Proteome of primary human acute myeloid leukemia cells from peripheral blood before ATRA/valproic acid therapy (rows 1–230 of 5523)

Leukemic blasts were enriched by density-gradient separation from the blood of acute myeloid leukemia patients with very high circulating blast counts. All samples were taken before treatment with all-trans retinoic acid (ATRA) combined with valproic acid. ATRA is a differentiation-inducing retinoid, and valproic acid is an anticonvulsant that also inhibits histone deacetylases. Responders and non-responders to the treatment are pooled here.

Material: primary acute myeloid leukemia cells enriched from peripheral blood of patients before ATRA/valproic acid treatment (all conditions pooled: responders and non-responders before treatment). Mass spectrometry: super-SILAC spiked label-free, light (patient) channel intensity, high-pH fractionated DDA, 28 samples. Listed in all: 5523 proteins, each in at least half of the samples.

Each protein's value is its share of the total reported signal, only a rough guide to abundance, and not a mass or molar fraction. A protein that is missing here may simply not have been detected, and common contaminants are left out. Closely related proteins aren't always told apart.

| rank | gene | protein id | protein | abundance (%) | seen in |
| --- | --- | --- | --- | --- | --- |
| 1 | ACTG1 | P63261 | Actin, cytoplasmic 2 | 3.6 | 28/28 |
| 2 | H2AC18/H2AC20 | Q6FI13 | Histone H2A type 2-A | 3.5 | 28/28 |
| 3 | H2BC14 | Q99879 | Histone H2B type 1-M | 3.4 | 28/28 |
| 4 | H4C1 | P62805 | Histone H4 | 3 | 28/28 |
| 5 | MPO | P05164 | Myeloperoxidase | 2 | 28/28 |
| 6 | VIM | P08670 | Vimentin | 1.5 | 28/28 |
| 7 | LYZ | P61626 | Lysozyme C | 1.3 | 28/28 |
| 8 | H3C1/H3-4/H3-5 | P68431 | Histone H3.1 | 1 | 28/28 |
| 9 | ANXA1 | P04083 | Annexin A1 | 1 | 28/28 |
| 10 | CSE1L | P55060 | Exportin-2 | 0.95 | 28/28 |
| 11 | GAPDH | P04406 | Glyceraldehyde-3-phosphate dehydrogenase | 0.9 | 28/28 |
| 12 | ENO1 | P06733 | Alpha-enolase | 0.79 | 28/28 |
| 13 | MYH9 | P35579 | Myosin-9 | 0.78 | 28/28 |
| 14 | ATP5F1B | P06576 | ATP synthase F(1) complex subunit beta, mitochondrial | 0.71 | 28/28 |
| 15 | HSPD1 | P10809 | 60 kDa heat shock protein, mitochondrial | 0.63 | 28/28 |
| 16 | HNRNPA2B1 | P22626 | Heterogeneous nuclear ribonucleoproteins A2/B1 | 0.58 | 28/28 |
| 17 | FLNA | P21333 | Filamin-A | 0.54 | 28/28 |
| 18 | ATP5F1A | P25705 | ATP synthase F(1) complex subunit alpha, mitochondrial | 0.53 | 28/28 |
| 19 | NCL | P19338 | Nucleolin | 0.53 | 28/28 |
| 20 | HNRNPU | Q00839 | Heterogeneous nuclear ribonucleoprotein U | 0.53 | 28/28 |
| 21 | HSPA8 | P11142 | Heat shock cognate 71 kDa protein | 0.47 | 28/28 |
| 22 | TUBB4B | P68371 | Tubulin beta-4B chain | 0.46 | 28/28 |
| 23 | HNRNPK | P61978 | Heterogeneous nuclear ribonucleoprotein K | 0.45 | 28/28 |
| 24 | HSP90AB1 | P08238 | Heat shock protein HSP 90-beta | 0.44 | 28/28 |
| 25 | EEF1A1/EEF1A1P5 | P68104 | Elongation factor 1-alpha 1 | 0.44 | 28/28 |
| 26 | LMNB1 | P20700 | Lamin-B1 | 0.43 | 28/28 |
| 27 | S100A9 | P06702 | Protein S100-A9 | 0.42 | 28/28 |
| 28 | AHNAK | Q09666 | Neuroblast differentiation-associated protein AHNAK | 0.42 | 28/28 |
| 29 | PRKDC | P78527 | DNA-dependent protein kinase catalytic subunit | 0.39 | 28/28 |
| 30 | CALR | P27797 | Calreticulin | 0.37 | 28/28 |
| 31 | PPIA | P62937 | Peptidyl-prolyl cis-trans isomerase A | 0.37 | 28/28 |
| 32 | ANXA2/ANXA2P2 | P07355 | Annexin A2 | 0.36 | 28/28 |
| 33 | H1-2 | P16403 | Histone H1.2 | 0.36 | 28/28 |
| 34 | CLTC | Q00610 | Clathrin heavy chain 1 | 0.35 | 28/28 |
| 35 | ANXA6 | P08133 | Annexin A6 | 0.35 | 28/28 |
| 36 | PKM | P14618 | Pyruvate kinase PKM | 0.35 | 28/28 |
| 37 | HSP90B1 | P14625 | Endoplasmin | 0.35 | 28/28 |
| 38 | HNRNPA1/HNRNPA1L2 | P09651 | Heterogeneous nuclear ribonucleoprotein A1 | 0.34 | 28/28 |
| 39 | MSN | P26038 | Moesin | 0.34 | 28/28 |
| 40 | TUBA1B | P68363 | Tubulin alpha-1B chain | 0.34 | 28/28 |
| 41 | LCP1 | P13796 | Plastin-2 | 0.34 | 28/28 |
| 42 | CFL1 | P23528 | Cofilin-1 | 0.33 | 28/28 |
| 43 | PDIA3 | P30101 | Protein disulfide-isomerase A3 | 0.32 | 28/28 |
| 44 | TPM3 | P06753 | Tropomyosin alpha-3 chain | 0.32 | 28/28 |
| 45 | CAT | P04040 | Catalase | 0.32 | 28/28 |
| 46 | CTSG | P08311 | Cathepsin G | 0.32 | 28/28 |
| 47 | EEF2 | P13639 | Elongation factor 2 | 0.31 | 28/28 |
| 48 | H1-5 | P16401 | Histone H1.5 | 0.31 | 28/28 |
| 49 | TKT | P29401 | Transketolase | 0.31 | 28/28 |
| 50 | H3C15 | Q71DI3 | Histone H3.2 | 0.31 | 28/28 |
| 51 | CORO1A | P31146 | Coronin-1A | 0.3 | 28/28 |
| 52 | S100A8 | P05109 | Protein S100-A8 | 0.29 | 28/28 |
| 53 | TLN1 | Q9Y490 | Talin-1 | 0.29 | 28/28 |
| 54 | HSPA5 | P11021 | Endoplasmic reticulum chaperone BiP | 0.29 | 28/28 |
| 55 | MACROH2A1 | O75367 | Core histone macro-H2A.1 | 0.28 | 28/28 |
| 56 | MDH2 | P40926 | Malate dehydrogenase, mitochondrial | 0.28 | 28/28 |
| 57 | NPM1 | P06748 | Nucleophosmin | 0.27 | 28/28 |
| 58 | HNRNPC | P07910 | Heterogeneous nuclear ribonucleoproteins C1/C2 | 0.26 | 28/28 |
| 59 | P4HB | P07237 | Protein disulfide-isomerase | 0.26 | 28/28 |
| 60 | HSP90AA1 | P07900 | Heat shock protein HSP 90-alpha | 0.26 | 28/28 |
| 61 | HNRNPM | P52272 | Heterogeneous nuclear ribonucleoprotein M | 0.25 | 28/28 |
| 62 | HNRNPD | Q14103 | Heterogeneous nuclear ribonucleoprotein D0 | 0.24 | 28/28 |
| 63 | ACTN4 | O43707 | Alpha-actinin-4 | 0.23 | 28/28 |
| 64 | DDX39B | Q13838 | Spliceosome RNA helicase DDX39B | 0.23 | 28/28 |
| 65 | HADHA | P40939 | Trifunctional enzyme subunit alpha, mitochondrial | 0.23 | 28/28 |
| 66 | IDH2 | P48735 | Isocitrate dehydrogenase [NADP], mitochondrial | 0.22 | 28/28 |
| 67 | SFPQ | P23246 | Splicing factor, proline- and glutamine-rich | 0.22 | 28/28 |
| 68 | HSPA1B/HSPA1A | P0DMV9 | Heat shock 70 kDa protein 1B | 0.21 | 28/28 |
| 69 | XRCC5 | P13010 | X-ray repair cross-complementing protein 5 | 0.21 | 28/28 |
| 70 | PFN1 | P07737 | Profilin-1 | 0.21 | 28/28 |
| 71 | HNRNPH1 | P31943 | Heterogeneous nuclear ribonucleoprotein H | 0.21 | 28/28 |
| 72 | H2BC21 | Q16778 | Histone H2B type 2-E | 0.21 | 28/28 |
| 73 | DHX9 | Q08211 | ATP-dependent RNA helicase A | 0.21 | 28/28 |
| 74 | PARP1 | P09874 | Poly [ADP-ribose] polymerase 1 | 0.21 | 28/28 |
| 75 | GANAB | Q14697 | Neutral alpha-glucosidase AB | 0.21 | 28/28 |
| 76 | PGK1 | P00558 | Phosphoglycerate kinase 1 | 0.2 | 28/28 |
| 77 | RPN1 | P04843 | Dolichyl-diphosphooligosaccharide--protein glycosyltransferase subunit 1 | 0.2 | 28/28 |
| 78 | TPI1 | P60174 | Triosephosphate isomerase | 0.2 | 28/28 |
| 79 | HNRNPA3 | P51991 | Heterogeneous nuclear ribonucleoprotein A3 | 0.19 | 28/28 |
| 80 | VCP | P55072 | Transitional endoplasmic reticulum ATPase | 0.19 | 28/28 |
| 81 | H3-3A | P84243 | Histone H3.3 | 0.19 | 28/28 |
| 82 | HNRNPL | P14866 | Heterogeneous nuclear ribonucleoprotein L | 0.19 | 28/28 |
| 83 | CCDC77 | Q9BR77 | Coiled-coil domain-containing protein 77 | 0.19 | 28/28 |
| 84 | SLC25A6 | P12236 | ADP/ATP translocase 3 | 0.19 | 28/28 |
| 85 | PLEC | Q15149 | Plectin | 0.18 | 28/28 |
| 86 | HMGB2 | P26583 | High mobility group protein B2 | 0.18 | 28/28 |
| 87 | ALDOA | P04075 | Fructose-bisphosphate aldolase A | 0.17 | 28/28 |
| 88 | YWHAZ | P63104 | 14-3-3 protein zeta/delta | 0.17 | 28/28 |
| 89 | RPSA | P08865 | Small ribosomal subunit protein uS2 | 0.17 | 28/28 |
| 90 | ARHGDIB | P52566 | Rho GDP-dissociation inhibitor 2 | 0.17 | 28/28 |
| 91 | AK2 | P54819 | Adenylate kinase 2, mitochondrial | 0.17 | 28/28 |
| 92 | CANX | P27824 | Calnexin | 0.17 | 28/28 |
| 93 | ACTB | P60709 | Actin, cytoplasmic 1 | 0.17 | 28/28 |
| 94 | NONO | Q15233 | Non-POU domain-containing octamer-binding protein | 0.17 | 28/28 |
| 95 | PTBP1 | P26599 | Polypyrimidine tract-binding protein 1 | 0.17 | 28/28 |
| 96 | MNDA | P41218 | Myeloid cell nuclear differentiation antigen | 0.17 | 28/28 |
| 97 | PRTN3 | P24158 | Myeloblastin | 0.16 | 28/28 |
| 98 | LDHA | P00338 | L-lactate dehydrogenase A chain | 0.16 | 28/28 |
| 99 | ITGB2 | P05107 | Integrin beta-2 | 0.16 | 28/28 |
| 100 | CAP1 | Q01518 | Adenylyl cyclase-associated protein 1 | 0.16 | 28/28 |
| 101 | GSTP1 | P09211 | Glutathione S-transferase P | 0.16 | 28/28 |
| 102 | RACK1 | P63244 | Small ribosomal subunit protein RACK1 | 0.16 | 28/28 |
| 103 | GLUD1 | P00367 | Glutamate dehydrogenase 1, mitochondrial | 0.16 | 28/28 |
| 104 | SERPINB1 | P30740 | Leukocyte elastase inhibitor | 0.16 | 28/28 |
| 105 | TUFM | P49411 | Elongation factor Tu, mitochondrial | 0.15 | 28/28 |
| 106 | DDX17 | Q92841 | Probable ATP-dependent RNA helicase DDX17 | 0.15 | 28/28 |
| 107 | XRCC6 | P12956 | X-ray repair cross-complementing protein 6 | 0.15 | 28/28 |
| 108 | H2AC6 | Q93077 | Histone H2A type 1-C | 0.15 | 28/28 |
| 109 | GSN | P06396 | Gelsolin | 0.15 | 28/28 |
| 110 | CTSD | P07339 | Cathepsin D | 0.15 | 28/28 |
| 111 | ILF3 | Q12906 | Interleukin enhancer-binding factor 3 | 0.15 | 28/28 |
| 112 | TALDO1 | P37837 | Transaldolase | 0.14 | 28/28 |
| 113 | RPLP1 | P05386 | Large ribosomal subunit protein P1 | 0.14 | 28/28 |
| 114 | UBA1 | P22314 | Ubiquitin-like modifier-activating enzyme 1 | 0.14 | 28/28 |
| 115 | PRPF8 | Q6P2Q9 | Pre-mRNA-processing-splicing factor 8 | 0.14 | 28/28 |
| 116 | TUBB | P07437 | Tubulin beta chain | 0.14 | 28/28 |
| 117 | PRDX3 | P30048 | Thioredoxin-dependent peroxide reductase, mitochondrial | 0.14 | 28/28 |
| 118 | MATR3 | P43243 | Matrin-3 | 0.13 | 28/28 |
| 119 | RPN2 | P04844 | Dolichyl-diphosphooligosaccharide--protein glycosyltransferase subunit 2 | 0.13 | 28/28 |
| 120 | HNRNPUL2 | Q1KMD3 | Heterogeneous nuclear ribonucleoprotein U-like protein 2 | 0.13 | 28/28 |
| 121 | SYNCRIP | O60506 | Heterogeneous nuclear ribonucleoprotein Q | 0.13 | 28/28 |
| 122 | HADHB | P55084 | Trifunctional enzyme subunit beta, mitochondrial | 0.13 | 28/28 |
| 123 | SLC25A3 | Q00325 | Solute carrier family 25 member 3 | 0.13 | 28/28 |
| 124 | S100A11 | P31949 | Protein S100-A11 | 0.12 | 28/28 |
| 125 | RPS3A | P61247 | Small ribosomal subunit protein eS1 | 0.12 | 28/28 |
| 126 | SNRNP200 | O75643 | U5 small nuclear ribonucleoprotein 200 kDa helicase | 0.12 | 28/28 |
| 127 | ILF2 | Q12905 | Interleukin enhancer-binding factor 2 | 0.12 | 28/28 |
| 128 | MYL6 | P60660 | Myosin light polypeptide 6 | 0.12 | 28/28 |
| 129 | RPS27A/UBB/UBC | P62979 | Ubiquitin-ribosomal protein eS31 fusion protein | 0.12 | 28/28 |
| 130 | RPLP2 | P05387 | Large ribosomal subunit protein P2 | 0.12 | 28/28 |
| 131 | TPP1 | O14773 | Tripeptidyl-peptidase 1 | 0.11 | 28/28 |
| 132 | SF3B3 | Q15393 | Splicing factor 3B subunit 3 | 0.11 | 28/28 |
| 133 | HSPA9 | P38646 | Stress-70 protein, mitochondrial | 0.11 | 28/28 |
| 134 | RPS3 | P23396 | Small ribosomal subunit protein uS3 | 0.11 | 28/28 |
| 135 | PCBP1 | Q15365 | Poly(rC)-binding protein 1 | 0.11 | 28/28 |
| 136 | LDHB | P07195 | L-lactate dehydrogenase B chain | 0.11 | 28/28 |
| 137 | PDIA6 | Q15084 | Protein disulfide-isomerase A6 | 0.11 | 28/28 |
| 138 | RPL3 | P39023 | Large ribosomal subunit protein uL3 | 0.11 | 28/28 |
| 139 | EEF1G | P26641 | Elongation factor 1-gamma | 0.11 | 28/28 |
| 140 | ACTR3 | P61158 | Actin-related protein 3 | 0.11 | 28/28 |
| 141 | RBBP4 | Q09028 | Histone-binding protein RBBP4 | 0.11 | 28/28 |
| 142 | RPL4 | P36578 | Large ribosomal subunit protein uL4 | 0.11 | 28/28 |
| 143 | ECH1 | Q13011 | Delta(3,5)-Delta(2,4)-dienoyl-CoA isomerase, mitochondrial | 0.11 | 28/28 |
| 144 | IQGAP1 | P46940 | Ras GTPase-activating-like protein IQGAP1 | 0.11 | 28/28 |
| 145 | CALM3/CALM2/CALM1 | P0DP25 | Calmodulin-3 | 0.11 | 28/28 |
| 146 | HNRNPF | P52597 | Heterogeneous nuclear ribonucleoprotein F | 0.11 | 28/28 |
| 147 | RPS5 | P46782 | Small ribosomal subunit protein uS7 | 0.11 | 28/28 |
| 148 | NUMA1 | Q14980 | Nuclear mitotic apparatus protein 1 | 0.11 | 28/28 |
| 149 | LRPPRC | P42704 | Leucine-rich PPR motif-containing protein, mitochondrial | 0.11 | 28/28 |
| 150 | YWHAE | P62258 | 14-3-3 protein epsilon | 0.1 | 28/28 |
| 151 | HNRNPR | O43390 | Heterogeneous nuclear ribonucleoprotein R | 0.1 | 28/28 |
| 152 | RPS4X | P62701 | Small ribosomal subunit protein eS4, X isoform | 0.1 | 28/28 |
| 153 | CS | O75390 | Citrate synthase, mitochondrial | 0.1 | 28/28 |
| 154 | SET | Q01105 | Protein SET | 0.1 | 28/28 |
| 155 | ACO2 | Q99798 | Aconitate hydratase, mitochondrial | 0.1 | 28/28 |
| 156 | LMNA | P02545 | Prelamin-A/C | 0.1 | 28/28 |
| 157 | TAGLN2 | P37802 | Transgelin-2 | 0.1 | 28/28 |
| 158 | GNAI2 | P04899 | Guanine nucleotide-binding protein G(i) subunit alpha-2 | 0.1 | 28/28 |
| 159 | SRSF1 | Q07955 | Serine/arginine-rich splicing factor 1 | 0.1 | 28/28 |
| 160 | CLIC1 | O00299 | Chloride intracellular channel protein 1 | 0.099 | 28/28 |
| 161 | HSPE1 | P61604 | 10 kDa heat shock protein, mitochondrial | 0.098 | 28/28 |
| 162 | PRDX1 | Q06830 | Peroxiredoxin-1 | 0.098 | 28/28 |
| 163 | S100A4 | P26447 | Protein S100-A4 | 0.098 | 28/28 |
| 164 | PHB2 | Q99623 | Prohibitin-2 | 0.097 | 28/28 |
| 165 | PGD | P52209 | 6-phosphogluconate dehydrogenase, decarboxylating | 0.097 | 28/28 |
| 166 | EIF4A1 | P60842 | Eukaryotic initiation factor 4A-I | 0.096 | 28/28 |
| 167 | DYNC1H1 | Q14204 | Cytoplasmic dynein 1 heavy chain 1 | 0.095 | 28/28 |
| 168 | ANXA5 | P08758 | Annexin A5 | 0.095 | 28/28 |
| 169 | PHB1 | P35232 | Prohibitin 1 | 0.095 | 28/28 |
| 170 | H2AZ2/H2AZ1 | Q71UI9 | Histone H2A.V | 0.093 | 28/28 |
| 171 | ACTN1 | P12814 | Alpha-actinin-1 | 0.092 | 28/28 |
| 172 | ERH | P84090 | Enhancer of rudimentary homolog | 0.092 | 28/28 |
| 173 | GPI | P06744 | Glucose-6-phosphate isomerase | 0.092 | 28/28 |
| 174 | FBL | P22087 | rRNA 2'-O-methyltransferase fibrillarin | 0.091 | 28/28 |
| 175 | EFTUD2 | Q15029 | 116 kDa U5 small nuclear ribonucleoprotein component | 0.091 | 28/28 |
| 176 | RPL7 | P18124 | Large ribosomal subunit protein uL30 | 0.09 | 28/28 |
| 177 | RAN | P62826 | GTP-binding nuclear protein Ran | 0.089 | 28/28 |
| 178 | UQCRC1 | P31930 | Cytochrome b-c1 complex subunit 1, mitochondrial | 0.089 | 28/28 |
| 179 | RPS18 | P62269 | Small ribosomal subunit protein uS13 | 0.089 | 28/28 |
| 180 | RBMX | P38159 | RNA-binding motif protein, X chromosome | 0.088 | 28/28 |
| 181 | ACADVL | P49748 | Very long-chain specific acyl-CoA dehydrogenase, mitochondrial | 0.088 | 28/28 |
| 182 | CBX3 | Q13185 | Chromobox protein homolog 3 | 0.087 | 28/28 |
| 183 | ESYT1 | Q9BSJ8 | Extended synaptotagmin-1 | 0.087 | 28/28 |
| 184 | NOP56 | O00567 | Nucleolar protein 56 | 0.087 | 28/28 |
| 185 | GDI2 | P50395 | Rab GDP dissociation inhibitor beta | 0.087 | 28/28 |
| 186 | HP1BP3 | Q5SSJ5 | Heterochromatin protein 1-binding protein 3 | 0.087 | 28/28 |
| 187 | RPLP0/RPLP0P6 | P05388 | Large ribosomal subunit protein uL10 | 0.086 | 28/28 |
| 188 | VDAC1 | P21796 | Non-selective voltage-gated ion channel VDAC1 | 0.085 | 28/28 |
| 189 | PTPRC | P08575 | Receptor-type tyrosine-protein phosphatase C | 0.084 | 28/28 |
| 190 | COPA | P53621 | Coatomer subunit alpha | 0.083 | 28/28 |
| 191 | LTF | P02788 | Lactotransferrin | 0.083 | 25/28 |
| 192 | SND1 | Q7KZF4 | Staphylococcal nuclease domain-containing protein 1 | 0.083 | 28/28 |
| 193 | SRSF3 | P84103 | Serine/arginine-rich splicing factor 3 | 0.082 | 28/28 |
| 194 | PPIB | P23284 | Peptidyl-prolyl cis-trans isomerase B | 0.082 | 28/28 |
| 195 | NOP58 | Q9Y2X3 | Nucleolar protein 58 | 0.082 | 28/28 |
| 196 | RPL5 | P46777 | Large ribosomal subunit protein uL18 | 0.082 | 28/28 |
| 197 | RPS8 | P62241 | Small ribosomal subunit protein eS8 | 0.081 | 28/28 |
| 198 | WDR1 | O75083 | WD repeat-containing protein 1 | 0.08 | 28/28 |
| 199 | RPL10 | P27635 | Large ribosomal subunit protein uL16 | 0.08 | 28/28 |
| 200 | TCP1 | P17987 | T-complex protein 1 subunit alpha | 0.08 | 28/28 |
| 201 | ANP32A | P39687 | Acidic leucine-rich nuclear phosphoprotein 32 family member A | 0.08 | 28/28 |
| 202 | PRPF19 | Q9UMS4 | Pre-mRNA-processing factor 19 | 0.079 | 28/28 |
| 203 | HMGB1/HMGB1P1 | P09429 | High mobility group protein B1 | 0.079 | 28/28 |
| 204 | ANXA4 | P09525 | Annexin A4 | 0.078 | 28/28 |
| 205 | NNT | Q13423 | NAD(P) transhydrogenase, mitochondrial | 0.078 | 28/28 |
| 206 | SUN2 | Q9UH99 | SUN domain-containing protein 2 | 0.078 | 28/28 |
| 207 | LMNB2 | Q03252 | Lamin-B2 | 0.078 | 28/28 |
| 208 | HNRNPAB | Q99729 | Heterogeneous nuclear ribonucleoprotein A/B | 0.077 | 28/28 |
| 209 | UQCRC2 | P22695 | Cytochrome b-c1 complex subunit 2, mitochondrial | 0.077 | 28/28 |
| 210 | KPNB1 | Q14974 | Importin subunit beta-1 | 0.077 | 28/28 |
| 211 | ETFA | P13804 | Electron transfer flavoprotein subunit alpha, mitochondrial | 0.077 | 28/28 |
| 212 | EIF4A3 | P38919 | Eukaryotic initiation factor 4A-III | 0.075 | 28/28 |
| 213 | HNRNPA0 | Q13151 | Heterogeneous nuclear ribonucleoprotein A0 | 0.075 | 28/28 |
| 214 | SF3B1 | O75533 | Splicing factor 3B subunit 1 | 0.075 | 28/28 |
| 215 | SF3B2 | Q13435 | Splicing factor 3B subunit 2 | 0.075 | 28/28 |
| 216 | SAMHD1 | Q9Y3Z3 | Deoxynucleoside triphosphate triphosphohydrolase SAMHD1 | 0.074 | 28/28 |
| 217 | ACAA2 | P42765 | 3-ketoacyl-CoA thiolase, mitochondrial | 0.074 | 28/28 |
| 218 | HSD17B10 | Q99714 | 3-hydroxyacyl-CoA dehydrogenase type-2 | 0.074 | 28/28 |
| 219 | RPS7 | P62081 | Small ribosomal subunit protein eS7 | 0.074 | 28/28 |
| 220 | GPX1 | P07203 | Glutathione peroxidase 1 | 0.074 | 28/28 |
| 221 | HADH | Q16836 | Hydroxyacyl-coenzyme A dehydrogenase, mitochondrial | 0.074 | 28/28 |
| 222 | TOP2B | Q02880 | DNA topoisomerase 2-beta | 0.074 | 28/28 |
| 223 | CYBB | P04839 | NADPH oxidase 2 | 0.073 | 28/28 |
| 224 | ANXA11 | P50995 | Annexin A11 | 0.073 | 28/28 |
| 225 | ERP29 | P30040 | Endoplasmic reticulum resident protein 29 | 0.072 | 28/28 |
| 226 | RPS2 | P15880 | Small ribosomal subunit protein uS5 | 0.072 | 28/28 |
| 227 | CCT8 | P50990 | T-complex protein 1 subunit theta | 0.072 | 28/28 |
| 228 | HNRNPUL1 | Q9BUJ2 | Heterogeneous nuclear ribonucleoprotein U-like protein 1 | 0.072 | 28/28 |
| 229 | PRDX2 | P32119 | Peroxiredoxin-2 | 0.071 | 28/28 |
| 230 | TRIM28 | Q13263 | Transcription intermediary factor 1-beta | 0.071 | 28/28 |

Besides cytoskeletal proteins and histones, the most abundant rows include myeloid granule and antimicrobial proteins such as myeloperoxidase, lysozyme, cathepsin G and S100A9, as expected for myeloid leukemic cells. Density-gradient preparations of leukemic blood can still contain a small share of other blood cells. Values are each protein's share of the total measured intensity, not absolute amounts.